TICAM1 (TIR domain-containing adapter molecule 1), Homo sapiens

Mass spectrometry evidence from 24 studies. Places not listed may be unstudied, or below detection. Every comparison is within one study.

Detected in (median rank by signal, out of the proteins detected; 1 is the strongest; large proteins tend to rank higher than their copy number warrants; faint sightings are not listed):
- bronchial epithelial cells (Homo sapiens with Severe acute respiratory syndrome coronavirus 2); rank 3600 of 5400 (1 study)
- jejunal enterocytes; rank 4000 of 6200 (1 study)
- jejunal mucosa; rank 4300 of 6400 (1 study)
- SUM159PT cells; rank 4400 of 6400 (1 study)
- MDA-MB-231 cells; rank 4400 of 6400 (1 study)
- HT-1080 cells; rank 5700 of 8900 (1 study)
- MCF7 cells; rank 6100 of 8900 (1 study)
- LS180 cells; rank 6900 of 11000 (1 study)
- lymphoma cell lines; rank 6400 of 9100 (1 study)
- HEK293 cells; rank 7000 of 11000 (1 study)

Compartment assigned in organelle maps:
- cytosol, including cytoskeleton; MCF7 cells, NCI-H322 cells, U251 cells

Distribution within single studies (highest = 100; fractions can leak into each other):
- SUM149PT cells 100, HCC1143 cells 85, BT-20 cells 78, HCC38 cells 65, down to MCF7 cells 37
- COG-LL-356h cells 100, CCRF-SB cells 96, TALL-104 cells 79, ALL-PO cells 68, down to MOLT-13 cells 24

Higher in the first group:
- riboflavin-deficient vs 1 µM riboflavin medium, 144 h, in human A375 melanoma cells: 1.6x (n=5)
- SARS-CoV-2 infection vs mock, both vehicle-treated, in primary normal human bronchial epithelial cells (NHBE) grown in culture: 1.7x (n=6)
- TNFa-mix vs untreated, in human Caco-2 cells: quantified only in TNFa-mix (n=6)
- covalent PIN1 inhibitor CL41 vs DMSO, in cultured human cells: 1.4x (n=2)
- indisulam (24 h) vs DMSO, in human HCT116 cells: 2x (n=6)
- PHD2 and GSTP1 double knockout vs control, in human HT29 colorectal cancer cells: 1.6x (n=3)
- ZNF217 knockout vs wild type, in human RC-K8 lymphoma cell clones: 1.5x (n=4)
- CTCF degradation by IAA (24 h) vs untreated, in human SEM B-cell acute lymphoblastic leukemia cells carrying an auxin-inducible degron on CTCF: 1.4x (n=3)
- CTCF degradation by IAA (48 h) vs untreated, in human SEM B-cell acute lymphoblastic leukemia cells carrying an auxin-inducible degron on CTCF: 1.4x (n=3)
- temozolomide for 6 days vs untreated, in human U251 glioblastoma cells under continuous temozolomide treatment: 2.2x (n=5)
- temozolomide for 10 days vs untreated, in human U251 glioblastoma cells under continuous temozolomide treatment: 1.7x (n=5)

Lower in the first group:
- iPSC 201B7 vs parental dermal fibroblasts, in human induced pluripotent stem cells 201B7 vs human dermal fibroblasts HDF1388 in culture: quantified only in Fibroblasts (n=3)
- PRLX-93936 (500 nM, 10 h) vs DMSO, in human PANC-1 pancreatic cancer cells: 1.6x (n=3)

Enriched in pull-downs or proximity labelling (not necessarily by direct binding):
- anti-IGF2BP3 pull-down vs control IgG, DMSO vehicle, in anti-IGF2BP3 or control IgG immunoprecipitates from human HCT116 cells: quantified only in IGF2BP3 DMSO (n=3)
- anti-IGF2BP3 pull-down with RNase wash vs control IgG, DMSO vehicle, in anti-IGF2BP3 or control IgG immunoprecipitates from human HCT116 cells: quantified only in IGF2BP3 DMSO RNase (n=3)

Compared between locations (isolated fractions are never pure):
- nucleus vs cytosol, resting cells, in Homo sapiens CD4+ T cells: 3.9x lower (n=3)
- membrane/organelle fraction vs cytosol, resting cells, in Homo sapiens CD4+ T cells: 2.2x lower (n=3)

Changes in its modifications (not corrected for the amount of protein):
- S210 phosphorylation (Q8IUC6): 10% serum (10 min) vs untreated, in human DLD-1 cells: 4x lower (n=4)
- S212 phosphorylation (Q8IUC6): 10% serum (10 min) vs untreated, in human BT-474 cells: 15x lower (n=4)